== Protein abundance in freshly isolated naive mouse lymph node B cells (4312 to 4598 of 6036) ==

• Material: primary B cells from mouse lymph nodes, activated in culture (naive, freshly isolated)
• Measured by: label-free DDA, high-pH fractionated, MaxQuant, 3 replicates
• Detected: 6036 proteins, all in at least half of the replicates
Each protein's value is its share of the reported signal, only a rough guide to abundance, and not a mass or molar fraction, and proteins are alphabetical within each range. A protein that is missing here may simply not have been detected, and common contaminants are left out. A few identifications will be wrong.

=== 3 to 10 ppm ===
• Aamp (Angio-associated migratory cell protein) [J3QN89]
• Abhd16a (Phosphatidylserine lipase ABHD16A) [Q9Z1Q2]
• Abr (Active breakpoint cluster region-related protein) [Q5SSL4]
• Acsl3 (Fatty acid CoA ligase Acsl3) [Q9CZW4]
• Adcy7 (Adenylate cyclase type 7) [P51829]
• Aff3 (AF4/FMR2 family member 3) [P51827]
• Agpat4 (1-acyl-sn-glycerol-3-phosphate acyltransferase delta) [Q8K4X7]
• Ahdc1 (Transcription factor Gibbin) [Q6PAL7]
• Alkbh3 (Alpha-ketoglutarate-dependent dioxygenase alkB homolog 3) [Q8K1E6]
• Ankzf1 (tRNA endonuclease ANKZF1) [Q80UU1]
• Ano10 (Anoctamin-10) [Q8BH79]
• Ap1s2 (AP-1 complex subunit sigma-2) [Q9DB50]
• Ap3s1 (AP-3 complex subunit sigma-1) [Q9DCR2]
• Ap3s2 (AP-3 complex subunit sigma-2) [Q8BSZ2]
• Arl6ip1 (ADP-ribosylation factor-like protein 6-interacting protein 1) [Q9JKW0]
• Arnt (Aryl hydrocarbon receptor nuclear translocator) [P53762]
• Atg2a (Autophagy-related protein 2 homolog A) [Q6P4T0]
• Atl2 (Atlastin-2) [Q6PA06]
• Atp6ap2 (Renin receptor) [Q9CYN9]
• Atp6v0a2 (V-type proton ATPase 116 kDa subunit a 2) [P15920]
• Atp9b (Probable phospholipid-transporting ATPase IIB) [P98195]
• Atpaf1 (ATP synthase mitochondrial F1 complex assembly factor 1) [Q811I0]
• Bag4 (BAG family molecular chaperone regulator 4) [Q8CI61]
• Banp (Protein BANP) [Q8VBU8]
• Bcl2 (Apoptosis regulator Bcl-2) [P10417]
• Blm (RecQ-like DNA helicase BLM) [O88700]
• Bola3 (BolA-like protein 3) [Q8CEI1]
• Brms1 (Breast cancer metastasis-suppressor 1 homolog) [Q99N20]
• Brms1l (Breast cancer metastasis-suppressor 1-like protein) [Q3U1T3]
• C2cd5 (C2 domain-containing protein 5) [Q7TPS5]
• C4b (Complement C4-B) [P01029]
• Cacul1 (CDK2-associated and cullin domain-containing protein 1) [Q8R0X2]
• Cbx7 (Chromobox protein homolog 7) [Q8VDS3]
• Ccdc59 (Thyroid transcription factor 1-associated protein 26) [Q8R2N0]
• Ccnh (Cyclin-H) [Q61458]
• Ccny (Cyclin-Y) [Q8BGU5]
• Cdc34 (Ubiquitin-conjugating enzyme E2 R1) [Q8CFI2]
• Cdkal1 (Threonylcarbamoyladenosine tRNA methylthiotransferase) [Q91WE6]
• Cdyl (Chromodomain Y-like protein) [Q9WTK2]
• Cep41 (Centrosomal protein of 41 kDa) [Q99NF3]
• Cerk (Ceramide kinase) [Q8K4Q7]
• Ces1d (Carboxylesterase 1D) [Q8VCT4]
• Chmp1b2 (Charged multivesicular body protein 1B2) [Q9CQD4]
• Churc1 (Protein Churchill) [Q6DG52]
• Cntrob (Centrobin) [Q8CB62]
• Cog2 (Conserved oligomeric Golgi complex subunit 2) [Q921L5]
• Colgalt1 (Procollagen galactosyltransferase 1) [Q8K297]
• Commd1 (COMM domain-containing protein 1) [Q8K4M5]
• Comtd1 (Catechol O-methyltransferase domain-containing protein 1) [Q8BIG7]
• Coq3 (Ubiquinone biosynthesis O-methyltransferase, mitochondrial) [Q8BMS4]
• Crebrf (CREB3 regulatory factor) [Q8CDG5]
• Crybg1 (Crystallin beta-gamma domain containing 1) [A0A0G2JG52]
• Cryz (Quinone oxidoreductase) [P47199]
• Cyhr1 (Cysteine and histidine-rich protein 1) [Q9QXA1]
• Cyth4 (Cytohesin-4) [Q80YW0]
• Dctn6 (Dynactin subunit 6) [Q9WUB4]
• Dcun1d5 (DCN1-like protein 5) [Q9CXV9]
• Ddah2 (Putative hydrolase DDAH2) [Q99LD8]
• Ddx54 (ATP-dependent RNA helicase DDX54) [Q8K4L0]
• Degs1 (Sphingolipid delta(4)-desaturase DES1) [O09005]
• Dennd4a (DENN domain containing 4A) [E9Q8V6]
• Derl1 (Derlin-1) [Q99J56]
• Derl2 (Derlin-2) [Q8BNI4]
• Dgat1 (Diacylglycerol O-acyltransferase 1) [Q9Z2A7]
• Dicer1 (Endoribonuclease Dicer) [Q8R418]
• Dnajc10 (DnaJ homolog subfamily C member 10) [Q9DC23]
• Dnajc21 (DnaJ homolog subfamily C member 21) [E9Q8D0]
• Dph2 (2-(3-amino-3-carboxypropyl)histidine synthase subunit 2) [Q9CR25]
• Dph7 (Diphthine methyltransferase) [Q9CYU6]
• Dtnbp1 (Dysbindin) [Q91WZ8]
• Ecd (Protein ecdysoneless homolog) [Q9CS74]
• Echdc1 (Ethylmalonyl-CoA decarboxylase) [Q9D9V3]
• Ecsit (Evolutionarily conserved signaling intermediate in Toll pathway, mitochondrial) [Q9QZH6]
• Eef1akmt2 (EEF1A lysine methyltransferase 2) [Q9D853]
• Ehbp1l1 (EH domain-binding protein 1-like protein 1) [Q99MS7]
• Elk4 (ETS domain-containing protein Elk-4) [P41158]
• Elp4 (Elongator complex protein 4) [Q9ER73]
• Epg5 (Ectopic P granules protein 5 homolog) [Q80TA9]
• Ercc1 (DNA excision repair protein ERCC-1) [P07903]
• Eri3 (ERI1 exoribonuclease 3) [Q8C460]
• Esco1 (N-acetyltransferase ESCO1) [Q69Z69]
• Fah (Fumarylacetoacetase) [P35505]
• Fam118b (Protein FAM118B) [Q8C569]
• Fam20b (Glycosaminoglycan xylosylkinase) [Q8VCS3]
• Fcf1 (rRNA-processing protein FCF1 homolog) [Q9CTH6]
• Fiz1 (Flt3-interacting zinc finger protein 1) [Q9WTJ4]
• Flot1 (Flotillin-1) [O08917]
• Ggact (Gamma-glutamylaminecyclotransferase) [Q923B0]
• Gimap6 (GTPase IMAP family member 6) [Q8K349]
• Glmp (Glycosylated lysosomal membrane protein) [Q9JHJ3]
• Glrx5 (Glutaredoxin-related protein 5, mitochondrial) [Q80Y14]
• Glul (Glutamine synthetase) [P15105]
• Gng5 (Guanine nucleotide-binding protein G(I)/G(S)/G(O) subunit gamma-5) [Q80SZ7]
• Golph3 (Golgi phosphoprotein 3) [Q9CRA5]
• Gosr1 (Golgi SNAP receptor complex member 1) [O88630]
• Gpaa1 (GPI-anchor transamidase component GPAA1) [Q9WTK3]
• Grsf1 (G-rich sequence factor 1) [Q8C5Q4]
• Gtf2e2 (General transcription factor IIE subunit 2) [Q9D902]
• Guf1 (Translation factor Guf1, mitochondrial) [Q8C3X4]
• H2-T23 (H-2 class I histocompatibility antigen, D-37 alpha chain) [P06339]
• Hacd2 (Very-long-chain (3R)-3-hydroxyacyl-CoA dehydratase 2) [Q9D3B1]
• Haus7 (HAUS augmin-like complex subunit 7) [Q8BKT8]
• Heca (Hdc homolog, cell cycle regulator) [Q3V1N5]
• Hhex (Hematopoietically-expressed homeobox protein Hhex) [P43120]
• Hk2 (Hexokinase-2) [O08528]
• Hpcal1 (Hippocalcin-like protein 1) [P62748]
• Hps3 (BLOC-2 complex member HPS3) [Q91VB4]
• Idnk (Probable gluconokinase) [Q8R0J8]
• Ighg1 (Ig gamma-1 chain C region secreted form) [P01868]
• Iglc2/Iglc3 (Ig lambda-2 chain C region) [P01844]
• Ipo13 (Importin-13) [Q8K0C1]
• Irak2 (Interleukin-1 receptor-associated kinase-like 2) [Q8CFA1]
• Jund (Transcription factor JunD) [P15066]
• Kansl1 (KAT8 regulatory NSL complex subunit 1) [Q80TG1]
• Kdm1b (Lysine-specific histone demethylase 1B) [Q8CIG3]
• Kdm2b (Lysine-specific demethylase 2B) [Q6P1G2]
• Kdm6a (Lysine-specific demethylase 6A) [O70546]
• Klc2 (Kinesin light chain 2) [O88448]
• Kyat1 (Kynurenine--oxoglutarate transaminase 1) [Q8BTY1]
• L2hgdh (L-2-hydroxyglutarate dehydrogenase, mitochondrial) [Q91YP0]
• Lcmt1 (Leucine carboxyl methyltransferase 1) [A2RTH5]
• Leng1 (Leukocyte receptor cluster member 1 homolog) [Q9DB98]
• Lias (Lipoyl synthase, mitochondrial) [Q99M04]
• Lmf1 (Lipase maturation factor 1) [Q3U3R4]
• Maip1 (m-AAA protease-interacting protein 1, mitochondrial) [Q8BHE8]
• Man2b2 (Epididymis-specific alpha-mannosidase) [O54782]
• Map1lc3b/Map1lc3a (Microtubule-associated protein 1 light chain 3 beta) [Q9CQV6]
• Map2k7 (Dual specificity mitogen-activated protein kinase kinase 7) [Q8CE90]
• Map3k7 (Mitogen-activated protein kinase kinase kinase 7) [Q62073]
• Map7d1 (MAP7 domain-containing protein 1) [A2AJI0]
• Mark3 (MAP/microtubule affinity-regulating kinase 3) [Q03141]
• Mbd4 (Methyl-CpG-binding domain protein 4) [Q9Z2D7]
• Mfn1 (Mitofusin-1) [Q811U4]
• Mga (MAX gene-associated protein) [A2AWL7]
• Mgst3 (Glutathione S-transferase 3, mitochondrial) [Q9CPU4]
• Micos13 (MICOS complex subunit MIC13) [Q8R404]
• Mlxip (MLX-interacting protein) [Q2VPU4]
• Mmab (Corrinoid adenosyltransferase MMAB) [Q9D273]
• Mpc2 (Mitochondrial pyruvate carrier 2) [Q9D023]
• Mroh1 (Maestro heat-like repeat-containing protein family member 1) [E0CZ22]
• Mrpl17 (Large ribosomal subunit protein bL17m) [Q9D8P4]
• Mrpl20 (Large ribosomal subunit protein bL20m) [Q9CQL4]
• Mrpl33 (Large ribosomal subunit protein bL33m) [Q9CQP0]
• Mrpl47 (Large ribosomal subunit protein uL29m) [Q8K2Y7]
• Mrpl48 (Large ribosomal subunit protein mL48) [Q8JZS9]
• Mrpl54 (Large ribosomal subunit protein mL54) [Q9CPW3]
• Mrpl55 (Large ribosomal subunit protein mL55) [Q9CZ83]
• Mrps10 (Small ribosomal subunit protein uS10m) [Q80ZK0]
• Mrps31 (Small ribosomal subunit protein mS31) [Q61733]
• Msantd2 (Myb/SANT-like DNA-binding domain-containing protein 2) [Q6NZR2]
• Mt-Cyb (Cytochrome b) [P00158]
• Mtnd4 (NADH-ubiquinone oxidoreductase chain 4) [P03911]
• Myl11 (Myosin regulatory light chain 11) [P97457]
• Ncdn (Neurochondrin) [Q9Z0E0]
• Ndufaf1 (Complex I intermediate-associated protein 30, mitochondrial) [Q9CWX2]
• Nedd4 (E3 ubiquitin-protein ligase NEDD4) [P46935]
• Nme7 (Nucleoside diphosphate kinase homolog 7) [Q9QXL8]
• Npc1 (NPC intracellular cholesterol transporter 1) [O35604]
• Nsun6 (tRNA (cytosine(72)-C(5))-methyltransferase NSUN6) [Q7TS68]
• Nudt9 (ADP-ribose pyrophosphatase, mitochondrial) [Q8BVU5]
• Os9 (Protein OS-9) [Q8K2C7]
• Otud7b (OTU domain-containing protein 7B) [B2RUR8]
• P01801 (Ig heavy chain V-III region J606)
• P18525 (Ig heavy chain V region 5-84)
• Pam16 (Mitochondrial import inner membrane translocase subunit TIM16) [Q9CQV1]
• Pan2 (PAN2-PAN3 deadenylation complex catalytic subunit Pan2) [Q8BGF7]
• Pcp4 (Calmodulin regulator protein PCP4) [P63054]
• Pctp (Phosphatidylcholine transfer protein) [P53808]
• Pdlim7 (PDZ and LIM domain protein 7) [Q3TJD7]
• Pdzd8 (PDZ domain-containing protein 8) [B9EJ80]
• Pgghg (Protein-glucosylgalactosylhydroxylysine glucosidase) [Q8BP56]
• Phrf1 (PHD and RING finger domain-containing protein 1) [A6H619]
• Pip5k1c (Phosphatidylinositol 4-phosphate 5-kinase type-1 gamma) [O70161]
• Pitpnc1 (Cytoplasmic phosphatidylinositol transfer protein 1) [Q8K4R4]
• Pitpnm2 (Membrane-associated phosphatidylinositol transfer protein 2) [Q6ZPQ6]
• Pkn2 (Serine/threonine-protein kinase N2) [Q8BWW9]
• Plekhm1 (Pleckstrin homology domain-containing family M member 1) [Q7TSI1]
• Pola2 (DNA polymerase alpha subunit B) [P33611]
• Polm (DNA-directed DNA/RNA polymerase mu) [Q9JIW4]
• Polr2k (DNA-directed RNA polymerases I, II, and III subunit RPABC4) [Q63871]
• Polr3b (DNA-directed RNA polymerase III subunit RPC2) [P59470]
• Polr3f (DNA-directed RNA polymerase III subunit RPC6) [Q921X6]
• Ppfia1 (Ppfia1 protein) [B2RXW8]
• Ppp3cc (Serine/threonine-protein phosphatase 2B catalytic subunit gamma isoform) [P48455]
• Ppp6r2 (Serine/threonine-protein phosphatase 6 regulatory subunit 2) [Q8R3Q2]
• Ppt1 (Palmitoyl-protein thioesterase 1) [O88531]
• Praf2 (PRA1 family protein 2) [Q9JIG8]
• Prkx (cAMP-dependent protein kinase catalytic subunit PRKX) [Q922R0]
• Psmg4 (Proteasome assembly chaperone 4) [P0C7N9]
• Q3U6N9 (UPF0488 protein C8orf33 homolog)
• Q91V76 (Ester hydrolase C11orf54 homolog)
• Q9CYI0 (Protein Njmu-R1)
• Qtrt2 (Queuine tRNA-ribosyltransferase accessory subunit 2) [B8ZXI1]
• Rabl6 (Rab-like protein 6) [Q5U3K5]
• Rad17 (Cell cycle checkpoint protein RAD17) [Q6NXW6]
• Rasa4 (Ras GTPase-activating protein 4) [Q6PFQ7]
• Rasal1 (RasGAP-activating-like protein 1) [Q9Z268]
• Rb1 (Retinoblastoma-associated protein) [P13405]
• Rbm45 (RNA-binding protein 45) [Q8BHN5]
• Rbm4b (RNA-binding protein 4B) [Q8VE92]
• Rbms1 (RNA-binding motif, single-stranded-interacting protein 1) [Q91W59]
• Rdh13 (Retinol dehydrogenase 13) [Q8CEE7]
• Recql5 (ATP-dependent DNA helicase Q5) [Q8VID5]
• Reep4 (Receptor expression-enhancing protein 4) [Q8K072]
• Rftn2 (Raftlin-2) [Q8CHX7]
• Rhoh (Rho-related GTP-binding protein RhoH) [Q9D3G9]
• Rmdn3 (Regulator of microtubule dynamics protein 3) [Q3UJU9]
• Rnaset2b/Rnaset2a (Ribonuclease T2-B) [C0HKG6]
• Rnf214 (RING finger protein 214) [Q8BFU3]
• Rnf25 (E3 ubiquitin-protein ligase RNF25) [Q9QZR0]
• Rnf7 (RING-box protein 2) [Q9WTZ1]
• Rnpc3 (RNA-binding region-containing protein 3) [Q3UZ01]
• Rpain (RPA-interacting protein) [Q9CWY9]
• Rpl39 (Large ribosomal subunit protein eL39) [P62892]
• Rtn4ip1 (NAD(P)H oxidoreductase RTN4IP1, mitochondrial) [Q924D0]
• Scimp (SLP adapter and CSK-interacting membrane protein) [Q3UU41]
• Sco1 (Protein SCO1 homolog, mitochondrial) [Q5SUC9]
• Serpinc1 (Antithrombin-III) [P32261]
• Setd1b (Histone-lysine N-methyltransferase SETD1B) [Q8CFT2]
• Setd7 (Histone-lysine N-methyltransferase SETD7) [Q8VHL1]
• Sf3b5 (Splicing factor 3B subunit 5) [Q923D4]
• Sfr1 (Swi5-dependent recombination DNA repair protein 1 homolog) [Q8BP27]
• Sharpin (Sharpin) [Q91WA6]
• Sigirr (Single Ig IL-1-related receptor) [Q9JLZ8]
• Slc25a53 (Solute carrier family 25, member 53) [E9PZF7]
• Slc35b2 (Adenosine 3'-phospho 5'-phosphosulfate transporter 1) [Q91ZN5]
• Slc7a6os (Probable RNA polymerase II nuclear localization protein SLC7A6OS) [Q7TPE5]
• Smarcad1 (SWI/SNF-related matrix-associated actin-dependent regulator of chromatin subfamily A containing DEAD/H box 1) [Q04692]
• Smg7 (Nonsense-mediated mRNA decay factor SMG7) [Q5RJH6]
• Snx29 (Sorting nexin-29) [Q9D3S3]
• Spart (Spartin) [Q8R1X6]
• Spout1 (28S rRNA (uridine-N(3))-methyltransferase) [Q3UHX9]
• Srpk3 (SRSF protein kinase 3) [Q9Z0G2]
• Stam (Signal transducing adapter molecule 1) [P70297]
• Stambp (STAM-binding protein) [Q9CQ26]
• Stard3 (StAR-related lipid transfer protein 3) [Q61542]
• Stub1 (E3 ubiquitin-protein ligase CHIP) [Q9WUD1]
• Stx18 (Syntaxin-18) [Q8VDS8]
• Surf1 (Surfeit locus protein 1) [P09925]
• Surf2 (Surfeit locus protein 2) [P09926]
• Tacc1 (Transforming acidic coiled-coil-containing protein 1) [Q6Y685]
• Taco1 (Translational activator of cytochrome c oxidase 1) [Q8K0Z7]
• Tbc1d10a (TBC1 domain family member 10A) [P58802]
• Tcf25 (Ribosome quality control complex subunit TCF25) [Q8R3L2]
• Tdp2 (Tyrosyl-DNA phosphodiesterase 2) [Q9JJX7]
• Tespa1 (Protein TESPA1) [Q3U132]
• Tfb1m (Dimethyladenosine transferase 1, mitochondrial) [Q8JZM0]
• Tgs1 (Trimethylguanosine synthase) [Q923W1]
• Thg1l (Probable tRNA(His) guanylyltransferase) [Q9CY52]
• Thtpa (Thiamine-triphosphatase) [Q8JZL3]
• Timm22 (Mitochondrial import inner membrane translocase subunit Tim22) [Q9CQ85]
• Tinf2 (TERF1-interacting nuclear factor 2) [Q9QXG9]
• Tkfc (Triokinase/FMN cyclase) [Q8VC30]
• Tmbim6 (Bax inhibitor 1) [Q9D2C7]
• Tmem106b (Transmembrane protein 106B) [Q80X71]
• Tmem120a (Transmembrane protein 120A) [Q8C1E7]
• Tmem167a (Protein kish-A) [Q9CR64]
• Tmem63a (Mechanosensitive cation channel TMEM63A) [Q91YT8]
• Tomm40l (Mitochondrial import receptor subunit TOM40B) [Q9CZR3]
• Tor1b (Torsin-1B) [Q9ER41]
• Trappc10 (Trafficking protein particle complex subunit 10) [Q3TLI0]
• Triobp (TRIO and F-actin-binding protein) [Q99KW3]
• Trmu (Mitochondrial tRNA-specific 2-thiouridylase 1) [Q9DAT5]
• Tspan13 (Tetraspanin-13) [Q9D8C2]
• Tspan31 (Tetraspanin-31) [Q9CQ88]
• Txlng (Gamma-taxilin) [Q8BHN1]
• Ubap2 (Ubiquitin-associated protein 2) [Q91VX2]
• Ube2f (NEDD8-conjugating enzyme UBE2F) [Q9CY34]
• Ube2g1 (Ubiquitin-conjugating enzyme E2 G1) [P62254]
• Uros (Uroporphyrinogen-III synthase) [P51163]
• Usb1 (U6 snRNA phosphodiesterase 1) [Q91W78]
• Uvssa (UV-stimulated scaffold protein A) [Q9D479]
• Wbp4 (WW domain-binding protein 4) [Q61048]
• Wdr83 (WD repeat domain-containing protein 83) [Q9DAJ4]
• Wwp2 (NEDD4-like E3 ubiquitin-protein ligase WWP2) [Q9DBH0]
• Xaf1 (XIAP-associated factor 1) [Q5NBU8]
• Yipf3 (Protein YIPF3) [Q3UDR8]
• Yrdc (Threonylcarbamoyl-AMP synthase) [Q3U5F4]
• Ythdc2 (3'-5' RNA helicase YTHDC2) [B2RR83]
• Zc3h12d (Probable ribonuclease ZC3H12D) [Q8BIY3]
• Zfyve19 (Abscission/NoCut checkpoint regulator) [Q9DAZ9]
• Zmym4 (Zinc finger MYM-type protein 4) [A2A791]
• Znf280c (Zinc finger protein 280C) [Q6P3Y5]
• Znf280d (Zinc finger protein 280D) [Q68FE8]
• Znf329 (Zinc finger protein 329) [Q6GQR8]
• Znf652 (Zinc finger protein 652) [Q5DU09]
• Zyg11b (Protein zyg-11 homolog B) [Q3UFS0]